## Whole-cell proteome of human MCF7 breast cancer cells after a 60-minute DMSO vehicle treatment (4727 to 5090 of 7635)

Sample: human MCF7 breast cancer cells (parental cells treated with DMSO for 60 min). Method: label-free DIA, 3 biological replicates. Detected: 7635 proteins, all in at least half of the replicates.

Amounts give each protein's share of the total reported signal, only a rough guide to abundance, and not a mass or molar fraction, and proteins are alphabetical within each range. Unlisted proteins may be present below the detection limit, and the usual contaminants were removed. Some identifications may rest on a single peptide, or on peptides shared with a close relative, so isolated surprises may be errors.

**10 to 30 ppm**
  AAK1
  ABCD1
  ACOT1
  AK4
  ARGLU1
  ARHGEF10
  ATR
  BCL2L1
  BSCL2
  C3orf38
  CA5B
  CD109
  CDAN1
  CDKN1A
  CDKN2AIP
  CHMP4C
  CLIP1
  COL18A1
  COX16
  DCLK1
  DDX43
  DENND10
  DSCC1
  DTD2
  DYNLT3
  EEF2K
  EPHA1
  EPN1
  FNBP1
  GFER
  GLT8D1
  GOLGA2
  HAUS5
  HENMT1
  HSF1
  HSPA13
  IKBIP
  INO80
  KCTD15
  L3HYPDH
  LDLR
  LIPJ
  MALSU1
  MAP4K3
  METTL9
  MIA3
  MPV17
  MRPS18C
  MYH11
  NCK2
  NOMO1
  NT5C
  NTAN1
  NUCB1
  PCIF1
  PDK2
  PHC3
  PHKA1
  PIP4K2B
  PLEKHH3
  PLSCR1
  POM121C
  PPOX
  PPT2
  PRKAB1
  PRPF18
  PRR11
  PSMG4
  PXDN
  RBBP6
  RECQL5
  REEP4
  RNF113A
  RPP21
  RSRC1
  RUNDC1
  SEMA6D
  SFSWAP
  SGF29
  SKP2
  SMAD5
  SNX7
  SPAST
  STAT5B
  TAF15
  TAP2
  TDG
  TDP2
  TMEM209
  TMEM9
  TONSL
  TRABD
  TRAPPC6A
  TUBGCP4
  TUSC3
  UBR3
  VTI1A
  YTHDF1
  ZNF644
  ZNF800
  ZSWIM8

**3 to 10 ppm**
  ABCA2
  ACADS
  AGPAT1
  AKAP13
  ANGEL1
  AP5B1
  ARFGAP3
  ARID3A
  ASH1L
  ATF7IP
  ATG13
  ATP2B4
  B4GALT7
  BAG1
  BAHD1
  BASP1
  BCL10
  BCL3
  BCL7C
  BLTP3A
  BRD8
  C19orf47
  C1QTNF6
  C6orf89
  C8orf34
  CAAP1
  CACNA1S
  CACUL1
  CAMKK2
  CBLL1
  CD44
  CD59
  CDC42EP4
  CENPM
  CEP131
  CERS4
  CHCHD4
  CHM
  CHPF2
  CLU
  COQ8B
  COX7C
  CPA1/CPB1
  CPB2
  CRBN
  CTDSPL2
  CTIF
  CYTH1
  DCAF8
  DDX59
  DEGS2
  DERL2
  DMAC2
  DNAJC30
  DNLZ
  DPP8
  DTNBP1
  EEF1AKMT2
  EFR3A
  EIF2AK4
  EIF3C
  EMSY
  EP300
  EPB41L1
  EPN3
  F10
  FAM114A2
  FAM234A
  FAM32A
  FAM3A
  FBXO38
  FBXO4
  FIGLA
  FNBP1L
  FNDC3A
  FTSJ1
  GABARAP
  GAL3ST2
  GATB
  GCC1
  GCFC2
  GEMIN2
  GLE1
  GMEB2
  GNE
  GON4L
  GPAT4
  GPATCH8
  GPRC5A
  GTF2H1
  GTPBP8
  HERC1
  HPS3
  IBTK
  IFI44
  IKBKB
  IMUP
  INPP5K
  IQSEC1
  ITM2B
  ITPR2
  KBTBD2
  KDM2B
  KIAA0930
  KIF20A
  KIF21A
  LENG1
  LMBRD2
  LPCAT4
  LPIN1
  LRCH3
  LRRC8A
  LRRC8E
  LRRFIP2
  LRRN2
  MANBA
  MAP2K6
  MAP3K20
  MAP3K7
  MAX
  MDP1
  MED31
  MFF
  MORC3
  MPP7
  MRNIP
  MTMR3
  MYORG
  NCAM2
  NDUFAF6
  NDUFV3
  NECTIN4
  NEK9
  NHEJ1
  NME7
  NMT2
  NOTCH2
  NPRL3
  NRP1
  NSMCE3
  NUDT6
  OAS1
  OSBPL1A
  P4HTM
  PAIP2
  PARL
  PARVB
  PCBD2
  PDSS2
  PGGT1B
  PIP4P1
  PIP5K1A
  PLD6
  PLPP6
  POF1B
  POLR2I
  POLR3E
  POLR3F
  POP5
  PPP2R1B
  PPP3CB
  PRKCZ
  PRNP
  PTK7
  PTPN9
  PTPRJ
  PUDP
  QRSL1
  RAB17
  RAB23
  RAB24
  RAB27A
  RAB2B
  RAB33B
  RAB43
  RABGAP1L
  RBM15B
  RBPJ
  REEP3
  RINT1
  RNASEL
  RNASET2
  RNF123
  RRAGA
  RRAS2
  RSRC2
  S100A14
  S100A9
  SAP130
  SAPCD2
  SCAF11
  SCAF4
  SCAF8
  SETD1A
  SH3BP4
  SH3PXD2B
  SIAE
  SIRT3
  SIRT6
  SLC16A3
  SLC25A25
  SLC25A40
  SLC30A5
  SLC5A3
  SLC6A6
  SLIT1
  SNRPB
  SNX11
  SNX15
  SPECC1L
  STARD13
  STEEP1
  STK3
  STK4
  SUPT20H
  SYNJ1
  SYTL5
  TACC1
  TBC1D10B
  TBC1D13
  TBC1D22A
  TBC1D2B
  TBX2
  TEDC1
  TGFB1
  TGS1
  THAP12
  THEM4
  TIMM13
  TMEM115
  TMEM179B
  TMEM30B
  TMSB4X
  TOP3A
  TOR1B
  TOR2A
  TRAPPC12
  TRIM21
  TRIM32
  TSKU
  TTC38
  TYW5
  UBQLN4
  URGCP
  URI1
  USP16
  UTP11
  UVRAG
  VIRMA
  VPS26C
  WDFY1
  WDR45B
  WDR7
  WDR74
  WDR89
  WIPI1
  XXYLT1
  XYLB
  YEATS4
  ZNF787
  ZNRD2
  ZWINT
  ZYG11B